== Aedes aegypti 5572254 Pyruvate carboxylase ==

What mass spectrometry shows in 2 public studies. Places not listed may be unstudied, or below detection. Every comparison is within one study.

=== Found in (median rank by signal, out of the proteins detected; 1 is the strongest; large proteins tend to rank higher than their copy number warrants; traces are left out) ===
- testis (Aedes aegypti with Wolbachia pipientis) | #11 of 2400 (1 study)
- embryo (Aedes aegypti with Wolbachia pipientis) | #39 of 1000 (1 study)
- Aag-2 cells | #160 of 1400 (1 study)
- Aag-2 cells (Aedes aegypti with Chikungunya virus) | #150 of 1300 (1 study)